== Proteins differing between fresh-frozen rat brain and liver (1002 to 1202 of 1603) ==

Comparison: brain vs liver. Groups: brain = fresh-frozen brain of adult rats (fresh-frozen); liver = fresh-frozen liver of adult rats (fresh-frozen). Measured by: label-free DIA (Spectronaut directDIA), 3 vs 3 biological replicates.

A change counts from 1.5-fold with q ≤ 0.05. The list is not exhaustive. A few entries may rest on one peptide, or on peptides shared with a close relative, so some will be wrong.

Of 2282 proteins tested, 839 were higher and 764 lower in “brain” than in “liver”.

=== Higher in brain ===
Tetratricopeptide repeat protein 1 (Ttc1): 2.2-fold, q=0.03; ADP-ribosylation factor 5 (Arf5): 2.2-fold, q=0.003; NADH dehydrogenase [ubiquinone] 1 alpha subcomplex subunit 9, mitochondrial (Ndufa9): 2.2-fold, q=0.0006; Copine-1 (Cpne1): 2.2-fold, q=0.007; Mitochondrial fission 1 protein (Fis1): 2.2-fold, q=0.001; CD166 antigen (Alcam): 2.2-fold, q=0.001; Exocyst complex component 4 (Exoc4): 2.2-fold, q=0.01; ADAM metallopeptidase domain 22 (Sri): 2.2-fold, q=0.0008; NEDD8-activating enzyme E1 regulatory subunit (Nae1): 2.2-fold, q=0.009; NADH dehydrogenase [ubiquinone] 1 alpha subcomplex subunit 6 (Ndufa6): 2.2-fold, q=0.0006; Ndufc2: 2.2-fold, q=0.005; COP9 signalosome complex subunit 2 (Cops2): 2.2-fold, q=0.002; Coronin (Coro1c): 2.2-fold, q=0.002; Phosphoglycerate kinase (Pgk2): 2.2-fold, q=0.02; COP9 signalosome complex subunit 6 (Cops6): 2.1-fold, q=0.001; Beta-enolase (Eno3): 2.1-fold, q=0.009; NADH dehydrogenase [ubiquinone] 1 beta subcomplex subunit 9 (Ndufb9): 2.1-fold, q=0.0008; Outer mitochondrial transmembrane helix translocase (Atad1): 2.1-fold, q=0.007; Calpain small subunit 1 (Capns1): 2.1-fold, q=0.003; NADH dehydrogenase [ubiquinone] 1 alpha subcomplex subunit 10, mitochondrial (Ndufa10): 2.1-fold, q=0.0006; Septin-9 (Septin9): 2.1-fold, q=0.01; FERM, ARHGEF and pleckstrin domain-containing protein 1 (Farp1): 2.1-fold, q=0.02; Transforming protein RhoA (Rhoa): 2.1-fold, q=0.0007; Protein phosphatase 1F (Ppm1f): 2.1-fold, q=0.04.
Cytochrome c-1 (Cyc1): 2.1-fold, q=0.0008; Guanylate kinase (Guk1): 2.1-fold, q=0.002; NADH dehydrogenase [ubiquinone] 1 beta subcomplex subunit 5, mitochondrial (Ndufb5): 2.1-fold, q=0.0006; NADH dehydrogenase [ubiquinone] flavoprotein 1, mitochondrial (Ndufv1): 2.1-fold, q=0.0006; Matrin-3 (Matr3): 2.1-fold, q=0.008; Ubiquitin-conjugating enzyme E2 variant 2 (Ube2v2): 2.1-fold, q=0.02; Proteasome subunit beta (Psmb5): 2.1-fold, q=0.002; protein-ribulosamine 3-kinase (Fn3krp): 2.1-fold, q=0.01; Mitochondrial glutamate carrier 1 (Slc25a22): 2.1-fold, q=0.002; Mitochondrial import receptor subunit TOM70 (Tomm70): 2.1-fold, q=0.001; Trafficking protein particle complex subunit 3 (Trappc3): 2.1-fold, q=0.0009; Peptidyl-prolyl cis-trans isomerase D (Ppid): 2.1-fold, q=0.0009; Vacuolar protein sorting-associated protein 35 (Vps35): 2-fold, q=0.001; Actin-related protein 2/3 complex subunit 4 (Arpc4): 2-fold, q=0.04; Microtubule-associated protein RP/EB family member 1 (Mapre1): 2-fold, q=0.001; NADH dehydrogenase [ubiquinone] iron-sulfur protein 3, mitochondrial (Ndufs3): 2-fold, q=0.0007; Ribose-phosphate pyrophosphokinase 1 (Prps1): 2-fold, q=0.002; NADH dehydrogenase [ubiquinone] iron-sulfur protein 8, mitochondrial (Ndufs8): 2-fold, q=0.002; Thimet oligopeptidase (Thop1): 2-fold, q=0.003; NADH dehydrogenase [ubiquinone] 1 alpha subcomplex subunit 3 (Ndufa3-ps3): 2-fold, q=0.0009; Annexin A5 (Anxa5): 2-fold, q=0.0007; F-actin-capping protein subunit alpha-2 (Capza2): 2-fold, q=0.005; NADH-ubiquinone oxidoreductase 75 kDa subunit, mitochondrial (Ndufs1): 2-fold, q=0.0007; Rho GDP-dissociation inhibitor 1 (Arhgdia): 2-fold, q=0.008.
Brefeldin A-inhibited guanine nucleotide-exchange protein 2 (Arfgef2): 2-fold, q=0.02; Heat shock protein 105 kDa (Hsph1): 2-fold, q=0.01; Thioredoxin-related transmembrane protein 1 (Tmx1): 2-fold, q=0.007.

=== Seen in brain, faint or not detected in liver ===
RAS related 2 (Rras2): 3/3 replicates; Mitochondrial carrier homolog 1 (Mtch1): 3/3 replicates; Neuronal cell adhesion molecule (Nrcam): 3/3 replicates; Dematin (Dmtn): 3/3 replicates; Plasma membrane calcium-transporting ATPase 4 (Atp2b4): 3/3 replicates; Nck-associated protein 1 (Nckap1): 3/3 replicates; Opioid-binding protein/cell adhesion molecule (Opcml): 3/3 replicates; Wiskott-Aldrich syndrome protein family member (Wasf3): 3/3 replicates; Homer protein homolog 3 (Homer3): 3/3 replicates; Sodium-driven chloride bicarbonate exchanger (Slc4a10): 3/3 replicates; KH domain-containing, RNA-binding, signal transduction-associated protein 1 (Khdrbs1): 3/3 replicates; RING-type E3 ubiquitin transferase (Trim3): 3/3 replicates; Microtubule-associated protein 1A (Map1a): 3/3 replicates; Sodium/calcium exchanger 1 (Slc8a1): 3/3 replicates; 5'-deoxynucleotidase HDDC2 (Hddc2): 3/3 replicates; 1-acylglycerol-3-phosphate O-acyltransferase 3 (Agpat3): 3/3 replicates; Thioredoxin-related transmembrane protein 4 (Tmx4): 3/3 replicates; Glutamate decarboxylase 2 (Gad2): 3/3 replicates; Coronin (Coro2b): 3/3 replicates; Slc1a4: 3/3 replicates; Malic enzyme (Me3): 3/3 replicates; L1 cell adhesion molecule (L1cam): 3/3 replicates; CUGBP Elav-like family member 2 (Celf2): 3/3 replicates; Secretogranin-2 (Scg2): 3/3 replicates; Dynein light chain Tctex-type 3 (Dynlt3): 3/3 replicates; Hippocalcin-like protein 4 (Hpcal4): 3/3 replicates; Neurocalcin-delta (Ncald): 3/3 replicates; Tumor protein p63-regulated gene 1-like protein (Tprg1l): 3/3 replicates; Bassoon (presynaptic cytomatrix protein) (Bsn): 3/3 replicates; AP2-associated protein kinase 1 (Aak1): 3/3 replicates.
Synuclein, gamma (Sncg): 3/3 replicates; Solute carrier family 17 member 6 (Slc17a6): 3/3 replicates; Opalin (Opalin): 3/3 replicates; Serine/threonine-protein phosphatase 2A catalytic subunit alpha isoform (Ppp2ca): 3/3 replicates; ArfGAP with dual PH domains 1 (Adap1): 3/3 replicates; Neutral cholesterol ester hydrolase 1 (Nceh1): 3/3 replicates; Plasma membrane calcium-transporting ATPase 3 (Atp2b3): 3/3 replicates; Pcyox1l protein (Pcyox1l): 3/3 replicates; SH3 and multiple ankyrin repeat domains protein 2 (Shank2): 3/3 replicates; Gamma-aminobutyric acid receptor subunit gamma-2 (Gabrg2/Gabrg1): 3/3 replicates; Protein kinase C epsilon type (Prkce): 3/3 replicates; calcium/calmodulin-dependent protein kinase (Camk1d): 3/3 replicates; Inositol polyphosphate-5-phosphatase A (Inpp5a): 3/3 replicates; Synaptotagmin-12 (Syt12): 3/3 replicates; Ras homolog gene family member T1 (Rhot1): 3/3 replicates; Sodium/hydrogen exchanger 6 (Slc9a6): 3/3 replicates; NCK interacting protein with SH3 domain (Nckipsd): 3/3 replicates; Protein kinase C gamma type (Prkcg): 3/3 replicates; SET binding factor 1 (Sbf1): 3/3 replicates; Phosphofurin acidic cluster sorting protein 1 (Pacs1): 3/3 replicates; Tripartite motif-containing protein 2 (Trim2): 3/3 replicates.

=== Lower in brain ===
Propionyl-CoA carboxylase alpha chain, mitochondrial (Pcca): 2.5-fold, q=0.0007; Acyl-coenzyme A thioesterase 1 (Acot1): 2.5-fold, q=0.0005; Small ribosomal subunit protein eS8 (Rps8): 2.5-fold, q=0.0004; Glutathione S-transferase, theta 3 (Gstt3): 2.5-fold, q=0.0007; 40S ribosomal protein S12 (Rps12l12): 2.5-fold, q=0.0007; Deaminated glutathione amidase (Nit1): 2.5-fold, q=0.0007; Large ribosomal subunit protein uL4 (Rpl4): 2.5-fold, q=0.0005; Galactose mutarotase (Galm): 2.5-fold, q=0.002; Filamin B (Flnb): 2.4-fold, q=0.005; Small ribosomal subunit protein uS5 (Rps2): 2.4-fold, q=0.0008; Large ribosomal subunit protein uL13 (Rpl13a): 2.4-fold, q=0.0004; Oxaloacetate tautomerase FAHD1, mitochondrial (Fahd1): 2.4-fold, q=0.0004; GTP:AMP phosphotransferase AK3, mitochondrial (Ak3): 2.4-fold, q=0.001; Small ribosomal subunit protein eS7 (Rps7): 2.4-fold, q=0.0004; Large ribosomal subunit protein uL1 (Rpl10a): 2.4-fold, q=0.0006; Small ribosomal subunit protein eS19 (Rps19): 2.4-fold, q=0.0004; Methylcrotonoyl-CoA carboxylase subunit alpha, mitochondrial (Mccc1): 2.4-fold, q=0.0006; Transmembrane emp24 domain-containing protein 10 (Tmed10): 2.4-fold, q=0.0005; Small ribosomal subunit protein eS17 (Rps17): 2.4-fold, q=0.0004; Tricarboxylate transport protein, mitochondrial (Slc25a1): 2.4-fold, q=0.009; Small ribosomal subunit protein uS7 (Rps5): 2.4-fold, q=0.0007; Aflatoxin B1 aldehyde reductase member 2 (Akr7a2): 2.4-fold, q=0.001; 6-phosphofructo-2-kinase/fructose-2,6-bisphosphatase 2 (Pfkfb2): 2.4-fold, q=0.02; (3R)-3-hydroxyacyl-CoA dehydrogenase (Hsd17b8): 2.4-fold, q=0.006; 5-oxoprolinase (Oplah): 2.4-fold, q=0.02; Small ribosomal subunit protein eS6 (Rps6): 2.4-fold, q=0.0004.
Large ribosomal subunit protein eL18 (Rpl18): 2.4-fold, q=0.0004; Hemopexin (Hpx): 2.4-fold, q=0.0005; Large ribosomal subunit protein uL15 (Rpl27a): 2.4-fold, q=0.0007; Large ribosomal subunit protein eL14 (Rpl14): 2.4-fold, q=0.0006; Large ribosomal subunit protein uL5 (Rpl11): 2.4-fold, q=0.0005; Large ribosomal subunit protein uL24 (Rpl26): 2.4-fold, q=0.0005; Pccb: 2.4-fold, q=0.0009; Clustered mitochondria protein homolog (Cluh): 2.4-fold, q=0.002; UDP-glucose:glycoprotein glucosyltransferase 1 (Uggt1): 2.3-fold, q=0.001; Small ribosomal subunit protein eS24 (Rps24): 2.3-fold, q=0.0006; Small ribosomal subunit protein uS14 (Rps29): 2.3-fold, q=0.007; Aconitase 1 (Aco1): 2.3-fold, q=0.0004; Fibrinogen beta chain (Fgb): 2.3-fold, q=0.02; NAD(P) transhydrogenase, mitochondrial (Nnt): 2.3-fold, q=0.0008; Transmembrane emp24 domain-containing protein 7 (Tmed7): 2.3-fold, q=0.004; Small ribosomal subunit protein uS15 (Rps13): 2.3-fold, q=0.0004; Small ribosomal subunit protein eS27-like (Rps27l): 2.3-fold, q=0.0009; 10 kDa heat shock protein, mitochondrial (Hspe1): 2.3-fold, q=0.0007; Phosphomannomutase (Pmm2): 2.3-fold, q=0.0008; Amine oxidase [flavin-containing] B (Maob): 2.3-fold, q=0.0006; Large ribosomal subunit protein uL14 (Rpl23): 2.3-fold, q=0.0006; Glycogen phosphorylase, liver form (Pygl): 2.3-fold, q=0.03; Isovaleryl-CoA dehydrogenase, mitochondrial (Ivd): 2.3-fold, q=0.0007; Endoribonuclease LACTB2 (Lactb2): 2.3-fold, q=0.01; GrpE protein homolog 1, mitochondrial (Grpel1): 2.3-fold, q=0.0008; Small ribosomal subunit protein eS25 (Rps25): 2.3-fold, q=0.0005.

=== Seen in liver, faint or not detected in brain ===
Collagen alpha-1(XVIII) chain (Col18a1): 3/3 replicates; L3hypdh: 3/3 replicates; Galectin-3 (Lgals3): 3/3 replicates; Galactose-1-phosphate uridylyltransferase (Galt): 3/3 replicates; Collagen alpha-1(XIV) chain (Col14a1): 3/3 replicates; Intercellular adhesion molecule 1 (Icam1): 3/3 replicates; Cytochrome c oxidase assembly factor 3 (Coa3): 3/3 replicates; unspecific monooxygenase (Cyp2t1): 3/3 replicates; Kinesin family member 13B (Kif13b): 3/3 replicates; Endoplasmic reticulum aminopeptidase 1 (Erap1): 3/3 replicates; Aldo-keto reductase family 1, member C1 (Akr1c1): 3/3 replicates; Pipecolic acid oxidase (Pipox): 3/3 replicates; Plasma protease C1 inhibitor (Serping1): 3/3 replicates; Legumain (Lgmn): 3/3 replicates; Glycogen [starch] synthase, liver (Gys2): 3/3 replicates; MIA SH3 domain ER export factor 2 (Mia2): 3/3 replicates; Peroxisomal membrane protein PEX14 (Pex14): 3/3 replicates.
5-phosphohydroxy-L-lysine phospho-lyase (Phykpl): 3/3 replicates; Caspase-6 (Casp6): 3/3 replicates; Dehydrogenase/reductase 1 (Dhrs1): 3/3 replicates; Glutamine--fructose-6-phosphate aminotransferase [isomerizing] 1 (Gfpt1): 3/3 replicates; Transferrin receptor protein 2 (Tfr2): 3/3 replicates; Protein transport protein Sec16B (Sec16b): 3/3 replicates; SEC63 homolog, protein translocation regulator (Sec63): 3/3 replicates; Cingulin-like 1 (Cgnl1): 3/3 replicates; Carbonic anhydrase 5A, mitochondrial (Ca5a): 3/3 replicates; Aldehyde dehydrogenase family 16 member A1 (Aldh16a1): 3/3 replicates; Gasdermin D (Gsdmd): 3/3 replicates; Ectonucleotide pyrophosphatase/phosphodiesterase family member 1 (Enpp1): 3/3 replicates; Thiamin pyrophosphokinase 1 (Tpk1): 3/3 replicates; SS nuclear autoantigen 1 (Ssna1): 3/3 replicates; DDB1- and CUL4-associated factor 8 (Dcaf8): 3/3 replicates; Dipeptidase 1 (Dpep1): 3/3 replicates; Guanylate binding protein 7 (Gbp7): 3/3 replicates.
Mast cell protease 8 (Mcpt8): 3/3 replicates; Complement C4 (C4): 3/3 replicates; Cordon-bleu WH2 repeat protein-like 1 (Cobll1): 3/3 replicates; Disabled homolog 2 (Dab2): 3/3 replicates; Perilipin (Plin2): 3/3 replicates; Testis expressed 264 (Tex264): 3/3 replicates; Importin subunit alpha (Kpna2): 3/3 replicates; Macrophage-capping protein (Capg): 3/3 replicates; LRAT domain containing 2 (Lratd2): 3/3 replicates; Plakophilin-2 (Pkp2): 3/3 replicates; Fibulin-5 (Fbln5): 3/3 replicates; Endoplasmic reticulum lectin (Os9): 3/3 replicates; Coatomer subunit zeta (Copz2): 3/3 replicates.